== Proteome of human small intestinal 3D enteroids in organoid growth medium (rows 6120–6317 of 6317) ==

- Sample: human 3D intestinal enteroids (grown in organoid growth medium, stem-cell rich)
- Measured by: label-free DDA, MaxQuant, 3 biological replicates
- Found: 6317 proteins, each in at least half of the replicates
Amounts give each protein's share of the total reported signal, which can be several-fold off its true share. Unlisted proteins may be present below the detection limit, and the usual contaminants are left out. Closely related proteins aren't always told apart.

6120. ZNFX1 NFX1-type zinc finger-containing protein 1 — 0.64 ppm, found in 2 of 3
6121. STK17B Serine/threonine-protein kinase 17B — 0.64 ppm, found in 2 of 3
6122. SNX13 Sorting nexin-13 — 0.64 ppm
6123. MEST Mesoderm-specific transcript homolog protein — 0.64 ppm, found in 2 of 3
6124. PROSER2 Proline and serine-rich protein 2 — 0.64 ppm
6125. MAPKAP1 Target of rapamycin complex 2 subunit MAPKAP1 — 0.63 ppm, found in 2 of 3
6126. CDKN1B Cyclin-dependent kinase inhibitor 1B — 0.63 ppm, found in 2 of 3
6127. TNFRSF10D Tumor necrosis factor receptor superfamily member 10D — 0.63 ppm, found in 2 of 3
6128. RAB11FIP4 Rab11 family-interacting protein 4 — 0.63 ppm, found in 2 of 3
6129. INTS15 Integrator complex subunit 15 — 0.62 ppm
6130. KCTD9 BTB/POZ domain-containing protein KCTD9 — 0.62 ppm
6131. DUOXA2 Dual oxidase maturation factor 2 — 0.62 ppm, found in 2 of 3
6132. ERICH5 Glutamate-rich protein 5 — 0.62 ppm
6133. ADH1B All-trans-retinol dehydrogenase [NAD(+)] ADH1B — 0.62 ppm, found in 2 of 3
6134. AFAP1L2 Actin filament-associated protein 1-like 2 — 0.62 ppm
6135. BBS7 BBSome complex member BBS7 — 0.62 ppm
6136. UHRF2 E3 ubiquitin-protein ligase UHRF2 — 0.61 ppm, found in 2 of 3
6137. CPEB4 Cytoplasmic polyadenylation element-binding protein 4 — 0.61 ppm
6138. TSC1 Hamartin — 0.61 ppm
6139. XPR1 Solute carrier family 53 member 1 — 0.61 ppm, found in 2 of 3
6140. MARVELD3 MARVEL domain-containing protein 3 — 0.6 ppm, found in 2 of 3
6141. ARID1B AT-rich interactive domain-containing protein 1B — 0.6 ppm, found in 2 of 3
6142. TMEM260 Protein O-mannosyl-transferase TMEM260 — 0.6 ppm
6143. MAST4 Microtubule-associated serine/threonine-protein kinase 4 — 0.6 ppm, found in 2 of 3
6144. PLEKHM2 Pleckstrin homology domain-containing family M member 2 — 0.6 ppm
6145. VDR Vitamin D3 receptor — 0.6 ppm
6146. CLC Galectin-10 — 0.6 ppm, found in 2 of 3
6147. BPGM Bisphosphoglycerate mutase — 0.6 ppm
6148. DGKQ Diacylglycerol kinase theta — 0.59 ppm
6149. CARD10 Caspase recruitment domain-containing protein 10 — 0.59 ppm
6150. URM1 Ubiquitin-related modifier 1 — 0.59 ppm
6151. SLC25A42 Mitochondrial coenzyme A transporter SLC25A42 — 0.59 ppm
6152. CDAN1 Codanin-1 — 0.58 ppm
6153. CRACDL CRACD-like protein — 0.58 ppm
6154. PLXNA2 Plexin-A2 — 0.58 ppm, found in 2 of 3
6155. INTS12 Integrator complex subunit 12 — 0.58 ppm
6156. PRPF18 Pre-mRNA-splicing factor 18 — 0.58 ppm, found in 2 of 3
6157. CLOCK/NPAS2 Circadian locomoter output cycles protein kaput — 0.57 ppm, found in 2 of 3
6158. PPTC7 Protein phosphatase PTC7 homolog — 0.57 ppm, found in 2 of 3
6159. CENPT Centromere protein T — 0.57 ppm, found in 2 of 3
6160. SLC12A8 Solute carrier family 12 member 8 — 0.56 ppm
6161. NUDT18 8-oxo-dGDP phosphatase NUDT18 — 0.56 ppm, found in 2 of 3
6162. WWTR1 WW domain-containing transcription regulator protein 1 — 0.56 ppm
6163. PGAP1 GPI inositol-deacylase — 0.55 ppm
6164. TBC1D2B TBC1 domain family member 2B — 0.55 ppm
6165. NEO1 Neogenin — 0.55 ppm, found in 2 of 3
6166. CCNT2 Cyclin-T2 — 0.55 ppm
6167. MTMR9 Myotubularin-related protein 9 — 0.55 ppm, found in 2 of 3
6168. PRKAG2 5'-AMP-activated protein kinase subunit gamma-2 — 0.54 ppm
6169. TAOK2 Serine/threonine-protein kinase TAO2 — 0.54 ppm, found in 2 of 3
6170. PYROXD1 Pyridine nucleotide-disulfide oxidoreductase domain-containing protein 1 — 0.54 ppm, found in 2 of 3
6171. GAB1 GRB2-associated-binding protein 1 — 0.54 ppm, found in 2 of 3
6172. AMPD3 AMP deaminase 3 — 0.54 ppm, found in 2 of 3
6173. GANC Neutral alpha-glucosidase C — 0.54 ppm, found in 2 of 3
6174. TRIM15 E3 ubiquitin-protein ligase TRIM15 — 0.52 ppm, found in 2 of 3
6175. TBC1D8 TBC1 domain family member 8 — 0.52 ppm
6176. DMXL1 DmX-like protein 1 — 0.52 ppm, found in 2 of 3
6177. SGK3 Serine/threonine-protein kinase Sgk3 — 0.51 ppm
6178. MUL1 Mitochondrial ubiquitin ligase activator of NFKB 1 — 0.51 ppm, found in 2 of 3
6179. RUBCN Run domain Beclin-1-interacting and cysteine-rich domain-containing protein — 0.51 ppm
6180. DOCK8 Dedicator of cytokinesis protein 8 — 0.5 ppm, found in 2 of 3
6181. WDR91 WD repeat-containing protein 91 — 0.5 ppm, found in 2 of 3
6182. CACTIN Splicing factor Cactin — 0.5 ppm, found in 2 of 3
6183. WNT7A Protein Wnt-7a — 0.5 ppm
6184. PPP1R13B Apoptosis-stimulating of p53 protein 1 — 0.49 ppm
6185. C6orf89 Bombesin receptor-activated protein C6orf89 — 0.49 ppm
6186. TIMP2 Metalloproteinase inhibitor 2 — 0.49 ppm
6187. MELK Maternal embryonic leucine zipper kinase — 0.49 ppm
6188. FUT4 Alpha-(1,3)-fucosyltransferase 4 — 0.49 ppm
6189. CD3G T-cell surface glycoprotein CD3 gamma chain — 0.48 ppm, found in 2 of 3
6190. DIAPH3 Protein diaphanous homolog 3 — 0.48 ppm
6191. NOSTRIN Nostrin — 0.48 ppm, found in 2 of 3
6192. EXT1/EXTL1 Exostosin-1 — 0.48 ppm
6193. MTCL1 Microtubule cross-linking factor 1 — 0.47 ppm, found in 2 of 3
6194. RUFY3 Protein RUFY3 — 0.47 ppm, found in 2 of 3
6195. CCDC88C Protein Daple — 0.47 ppm, found in 2 of 3
6196. ZBTB45 Zinc finger and BTB domain-containing protein 45 — 0.47 ppm
6197. CLIC5 Chloride intracellular channel protein 5 — 0.47 ppm, found in 2 of 3
6198. NCAPD3 Condensin-2 complex subunit D3 — 0.46 ppm, found in 2 of 3
6199. MME Neprilysin — 0.46 ppm, found in 2 of 3
6200. CYP2C19 Cytochrome P450 2C19 — 0.46 ppm, found in 2 of 3
6201. PRKAB2 5'-AMP-activated protein kinase subunit beta-2 — 0.46 ppm, found in 2 of 3
6202. DNAJB4 DnaJ homolog subfamily B member 4 — 0.45 ppm, found in 2 of 3
6203. TGFB1I1 Transforming growth factor beta-1-induced transcript 1 protein — 0.45 ppm
6204. FBXL12 F-box/LRR-repeat protein 12 — 0.45 ppm
6205. PIP5K1A Phosphatidylinositol 4-phosphate 5-kinase type-1 alpha — 0.45 ppm
6206. FAM117B Protein FAM117B — 0.44 ppm, found in 2 of 3
6207. SH3RF1 E3 ubiquitin-protein ligase SH3RF1 — 0.44 ppm
6208. PDZK1/PDZK1P1 Na(+)/H(+) exchange regulatory cofactor NHE-RF3 — 0.44 ppm, found in 2 of 3
6209. UBXN2B UBX domain-containing protein 2B — 0.44 ppm
6210. FBXW5 F-box/WD repeat-containing protein 5 — 0.44 ppm
6211. HMOX1 Heme oxygenase 1 — 0.44 ppm
6212. LPIN3 Phosphatidate phosphatase LPIN3 — 0.44 ppm, found in 2 of 3
6213. CAP2 Adenylyl cyclase-associated protein 2 — 0.43 ppm
6214. GSDME Gasdermin-E — 0.43 ppm
6215. MTHFS 5-formyltetrahydrofolate cyclo-ligase — 0.43 ppm, found in 2 of 3
6216. TPST2 Protein-tyrosine sulfotransferase 2 — 0.43 ppm
6217. TADA3 Transcriptional adapter 3 — 0.42 ppm
6218. CCL20 C-C motif chemokine 20 — 0.42 ppm, found in 2 of 3
6219. EPN2 Epsin-2 — 0.42 ppm, found in 2 of 3
6220. KMT2A Histone-lysine N-methyltransferase 2A — 0.42 ppm
6221. RMDN2 Regulator of microtubule dynamics protein 2 — 0.42 ppm
6222. IYD Iodotyrosine deiodinase 1 — 0.42 ppm, found in 2 of 3
6223. CUEDC1 CUE domain-containing protein 1 — 0.41 ppm, found in 2 of 3
6224. PTEN Phosphatidylinositol 3,4,5-trisphosphate 3-phosphatase and dual-specificity protein phosphatase PTEN — 0.41 ppm, found in 2 of 3
6225. MED25 Mediator of RNA polymerase II transcription subunit 25 — 0.41 ppm
6226. DENND4A C-myc promoter-binding protein — 0.41 ppm, found in 2 of 3
6227. ZAP70 Tyrosine-protein kinase ZAP-70 — 0.41 ppm, found in 2 of 3
6228. KANK2 KN motif and ankyrin repeat domain-containing protein 2 — 0.4 ppm, found in 2 of 3
6229. SRGAP1 SLIT-ROBO Rho GTPase-activating protein 1 — 0.4 ppm, found in 2 of 3
6230. RANBP6 Ran-binding protein 6 — 0.4 ppm
6231. PHF1 PHD finger protein 1 — 0.4 ppm
6232. ZFAND6 AN1-type zinc finger protein 6 — 0.4 ppm, found in 2 of 3
6233. CMA1 Chymase — 0.39 ppm, found in 2 of 3
6234. ACTMAP Actin maturation protease — 0.39 ppm, found in 2 of 3
6235. UBXN10 UBX domain-containing protein 10 — 0.39 ppm
6236. ALOX15B Polyunsaturated fatty acid lipoxygenase ALOX15B — 0.39 ppm, found in 2 of 3
6237. ATP9A Probable phospholipid-transporting ATPase IIA — 0.38 ppm, found in 2 of 3
6238. DIP2A Disco-interacting protein 2 homolog A — 0.38 ppm
6239. HYI Putative hydroxypyruvate isomerase — 0.38 ppm, found in 2 of 3
6240. ANKS6 Ankyrin repeat and SAM domain-containing protein 6 — 0.38 ppm
6241. MMP28 Matrix metalloproteinase-28 — 0.38 ppm
6242. DMXL2 DmX-like protein 2 — 0.38 ppm, found in 2 of 3
6243. CADPS2 Calcium-dependent secretion activator 2 — 0.37 ppm
6244. KIF20A Kinesin-like protein KIF20A — 0.37 ppm
6245. KLF16 Krueppel-like factor 16 — 0.37 ppm
6246. NAAA N-acylethanolamine-hydrolyzing acid amidase — 0.37 ppm, found in 2 of 3
6247. ICAM1 Intercellular adhesion molecule 1 — 0.37 ppm, found in 2 of 3
6248. NAF1 H/ACA ribonucleoprotein complex non-core subunit NAF1 — 0.36 ppm
6249. NARF Nuclear prelamin A recognition factor — 0.35 ppm, found in 2 of 3
6250. IGHD Immunoglobulin heavy constant delta — 0.35 ppm, found in 2 of 3
6251. SMIM24 Small integral membrane protein 24 — 0.35 ppm, found in 2 of 3
6252. TNFRSF6B Tumor necrosis factor receptor superfamily member 6B — 0.34 ppm
6253. ARHGDIB Rho GDP-dissociation inhibitor 2 — 0.33 ppm, found in 2 of 3
6254. TMEM143 Transmembrane protein 143 — 0.33 ppm
6255. MIGA1 Mitoguardin 1 — 0.33 ppm, found in 2 of 3
6256. STN1 CST complex subunit STN1 — 0.33 ppm, found in 2 of 3
6257. ESF1 ESF1 homolog — 0.33 ppm, found in 2 of 3
6258. LZTR1 Leucine-zipper-like transcriptional regulator 1 — 0.32 ppm
6259. RIPOR1 Rho family-interacting cell polarization regulator 1 — 0.32 ppm
6260. FILIP1L Filamin A-interacting protein 1-like — 0.32 ppm, found in 2 of 3
6261. RILP Rab-interacting lysosomal protein — 0.32 ppm, found in 2 of 3
6262. ABCB1 ATP-dependent translocase ABCB1 — 0.32 ppm, found in 2 of 3
6263. RNF169 E3 ubiquitin-protein ligase RNF169 — 0.31 ppm, found in 2 of 3
6264. ADGRG6 Adhesion G-protein coupled receptor G6 — 0.3 ppm
6265. MLPH Melanophilin — 0.3 ppm, found in 2 of 3
6266. ALPK1 Alpha-protein kinase 1 — 0.3 ppm
6267. LRRC58 Leucine-rich repeat-containing protein 58 — 0.3 ppm, found in 2 of 3
6268. FAM13A Protein FAM13A — 0.3 ppm, found in 2 of 3
6269. TBC1D14 TBC1 domain family member 14 — 0.29 ppm, found in 2 of 3
6270. RPS6KA5 Ribosomal protein S6 kinase alpha-5 — 0.28 ppm
6271. ADSS1 Adenylosuccinate synthetase isozyme 1 — 0.28 ppm
6272. FANCG Fanconi anemia group G protein — 0.28 ppm
6273. PLEKHG1 Pleckstrin homology domain-containing family G member 1 — 0.28 ppm, found in 2 of 3
6274. ANKRD16 Ankyrin repeat domain-containing protein 16 — 0.28 ppm, found in 2 of 3
6275. AVIL Advillin — 0.28 ppm
6276. STAT5B Signal transducer and activator of transcription 5B — 0.27 ppm, found in 2 of 3
6277. VWF von Willebrand factor — 0.27 ppm
6278. SPTA1 Spectrin alpha chain, erythrocytic 1 — 0.26 ppm, found in 2 of 3
6279. TCN1 Transcobalamin-1 — 0.25 ppm, found in 2 of 3
6280. ARNT Aryl hydrocarbon receptor nuclear translocator — 0.25 ppm, found in 2 of 3
6281. COP1 E3 ubiquitin-protein ligase COP1 — 0.24 ppm
6282. SERPINE2 Glia-derived nexin — 0.24 ppm, found in 2 of 3
6283. WSB2 WD repeat and SOCS box-containing protein 2 — 0.24 ppm, found in 2 of 3
6284. NHERF4 Na(+)/H(+) exchange regulatory cofactor NHE-RF4 — 0.24 ppm, found in 2 of 3
6285. CPN1 Carboxypeptidase N catalytic chain — 0.24 ppm, found in 2 of 3
6286. DAPK1 Death-associated protein kinase 1 — 0.23 ppm
6287. PCNT Pericentrin — 0.23 ppm
6288. ECHDC2 Enoyl-CoA hydratase domain-containing protein 2, mitochondrial — 0.23 ppm, found in 2 of 3
6289. ABCG2 Broad substrate specificity ATP-binding cassette transporter ABCG2 — 0.22 ppm, found in 2 of 3
6290. ANKRD27 Ankyrin repeat domain-containing protein 27 — 0.22 ppm, found in 2 of 3
6291. CAMSAP2 Calmodulin-regulated spectrin-associated protein 2 — 0.22 ppm, found in 2 of 3
6292. SLC25A35 Solute carrier family 25 member 35 — 0.22 ppm
6293. MX1 Interferon-induced GTP-binding protein Mx1 — 0.21 ppm, found in 2 of 3
6294. APOL1 Apolipoprotein L1 — 0.2 ppm, found in 2 of 3
6295. SLC3A1 Amino acid transporter heavy chain SLC3A1 — 0.2 ppm, found in 2 of 3
6296. PDE8A High affinity cAMP-specific and IBMX-insensitive 3',5'-cyclic phosphodiesterase 8A — 0.19 ppm, found in 2 of 3
6297. SIPA1L3 Signal-induced proliferation-associated 1-like protein 3 — 0.19 ppm
6298. APBB1IP Amyloid beta A4 precursor protein-binding family B member 1-interacting protein — 0.18 ppm
6299. SLC35D2 Nucleotide sugar transporter SLC35D2 — 0.18 ppm, found in 2 of 3
6300. DDX60L Probable ATP-dependent RNA helicase DDX60-like — 0.18 ppm, found in 2 of 3
6301. SLC12A6 Solute carrier family 12 member 6 — 0.17 ppm
6302. ALPI Intestinal-type alkaline phosphatase — 0.16 ppm, found in 2 of 3
6303. EXOC3L4 Exocyst complex component 3-like protein 4 — 0.16 ppm, found in 2 of 3
6304. ENTPD1 Ectonucleoside triphosphate diphosphohydrolase 1 — 0.15 ppm, found in 2 of 3
6305. IL1RAP Interleukin-1 receptor accessory protein — 0.15 ppm, found in 2 of 3
6306. MIEF2 Mitochondrial dynamics protein MID49 — 0.14 ppm
6307. MEIS2/MEIS3 Homeobox protein Meis2 — 0.14 ppm, found in 2 of 3
6308. ALKBH3 Alpha-ketoglutarate-dependent dioxygenase alkB homolog 3 — 0.13 ppm, found in 2 of 3
6309. BICDL2 BICD family-like cargo adapter 2 — 0.12 ppm, found in 2 of 3
6310. MPPE1 Metallophosphoesterase 1 — 0.12 ppm, found in 2 of 3
6311. PCSK6 Proprotein convertase subtilisin/kexin type 6 — 0.11 ppm, found in 2 of 3
6312. PTPN18 Tyrosine-protein phosphatase non-receptor type 18 — 0.095 ppm, found in 2 of 3
6313. HSPA1L Heat shock 70 kDa protein 1-like — 0.08 ppm, found in 2 of 3
6314. ISG15 Ubiquitin-like protein ISG15 — 0.075 ppm, found in 2 of 3
6315. RNF14 E3 ubiquitin-protein ligase RNF14 — 0.069 ppm, found in 2 of 3
6316. CKMT2 Creatine kinase S-type, mitochondrial — 0.04 ppm, found in 2 of 3
6317. ABCA7 Phospholipid-transporting ATPase ABCA7 — 0.029 ppm, found in 2 of 3